Uncharacterized protein (HIP1) in Gallus gallus

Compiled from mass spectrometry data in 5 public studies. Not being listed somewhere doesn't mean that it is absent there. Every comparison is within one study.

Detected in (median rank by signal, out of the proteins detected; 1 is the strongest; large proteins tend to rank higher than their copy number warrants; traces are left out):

embryonic fibroblasts  rank 550 of 2300 (1 study)
brain  rank 1500 of 6300 (1 study)
chondrogenic micromass culture  rank 2100 of 5900 (1 study)
midbrain  rank 2900 of 5800 (1 study)
liver  rank 3500 of 5300 (1 study)

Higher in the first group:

chondrogenic micromass cultures from chicken embryonic limb bud chondroprogenitor cells; day 15 vs day 1 of chondrogenic culture: 2.1× (n=3)